**PDS5A – Sister chromatid cohesion protein PDS5 homolog A, Arabidopsis thaliana [B6EUB3]**

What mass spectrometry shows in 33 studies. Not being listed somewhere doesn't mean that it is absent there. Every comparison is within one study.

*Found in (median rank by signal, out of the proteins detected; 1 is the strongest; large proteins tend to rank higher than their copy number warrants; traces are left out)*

- root — #1300 of 5700 (6 studies, 620 to 2300)
- cultured cells — #1300 of 5100 (2 studies, 900 to 1700)
- seed — #1900 of 7800 (1 study)
- shoot — #1600 of 5200 (4 studies, 1400 to 3200)
- leaf epidermis (Arabidopsis thaliana with Fusarium graminearum) — #1600 of 3600 (1 study)
- seedling — #2000 of 5000 (11 studies, middle half 1800 to 2700)
- leaf epidermis — #2000 of 3700 (1 study)
- cell suspension culture — #2400 of 4800 (1 study)
- leaf — #2300 of 3400 (4 studies, 1800 to 2500)
- whole plant — #3400 of 4900 (3 studies, 1400 to 4500)

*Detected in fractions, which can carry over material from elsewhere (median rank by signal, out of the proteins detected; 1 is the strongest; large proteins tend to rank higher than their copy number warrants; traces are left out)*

- leaf nuclei, nuclear extract — #27 of 1600 (1 study)
- inflorescence, nuclei-enriched extract — #150 of 3200 (1 study)
- leaf, membranes — #420 of 1500 (1 study)
- seed, monosomes — #1100 of 6300 (1 study)
- chloroplasts — #1100 of 3700 (1 study)
- seed, polysomes — #1400 of 5300 (1 study)

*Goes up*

- pNHP1 line vs wild type [leaves of 28-day-old Arabidopsis thaliana plants]: 6.8-fold (n=3)
- pNHP2 line vs wild type [leaves of 28-day-old Arabidopsis thaliana plants]: 8.1-fold (n=3)
- carbon starvation vs control with carbon, in atg5 knockout [Arabidopsis thaliana plants]: 1.7-fold (n=4)

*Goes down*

- Cvi-0 vs Col-0, imbibed seeds, monosomal fraction [seeds of Arabidopsis thaliana accession Cvi-0 vs seeds of Arabidopsis thaliana accession Col-0]: 2.5-fold (n=3)
- nitrogen starvation vs control with nitrogen, in atg7 knockout [Arabidopsis thaliana plants]: 1.5-fold (n=4)

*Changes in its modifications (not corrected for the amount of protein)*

- S1274 phosphorylation (B6EUB3): phosphite vs phosphate-starved [Arabidopsis thaliana suspension cell cultures]: 3.9-fold lower (n=3)
- S1274 phosphorylation (B6EUB3): phosphate vs phosphite [Arabidopsis thaliana suspension cell cultures]: 6-fold higher (n=3)
- S1289 phosphorylation (B6EUB3): phosphate vs phosphate-starved [Arabidopsis thaliana suspension cell cultures]: 2.4-fold lower (n=4)
- S1289 phosphorylation (B6EUB3): phosphite vs phosphate-starved [Arabidopsis thaliana suspension cell cultures]: 2.5-fold lower (n=3)
- S1584 phosphorylation (B6EUB3): phosphate vs phosphate-starved [Arabidopsis thaliana suspension cell cultures]: 11-fold lower (n=4)
- T1583 phosphorylation (B6EUB3): phosphite vs phosphate-starved [Arabidopsis thaliana suspension cell cultures]: 4-fold higher (n=3)
- T1583 phosphorylation (B6EUB3): phosphate vs phosphite [Arabidopsis thaliana suspension cell cultures]: 5.2-fold lower (n=3)